**Interleukin 6 cytokine family signal transduce (il6st) in Danio rerio**

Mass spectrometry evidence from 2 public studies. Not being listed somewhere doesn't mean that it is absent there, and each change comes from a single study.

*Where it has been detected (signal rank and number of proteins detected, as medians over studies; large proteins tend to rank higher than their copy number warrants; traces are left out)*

• larval trunk | no. 3600 of 5700 (1 study)
• PAC2 cells | no. 4100 of 6400 (1 study)

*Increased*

• day 28 (late stationary phase) vs day 4 (early exponential phase), in zebrafish PAC2 embryonic cell line cultured cells: 2.1-fold (n=3)
• day 18 (early stationary phase) vs day 7 (mid-exponential phase), in zebrafish PAC2 embryonic cell line cultured cells: 1.6-fold (n=3)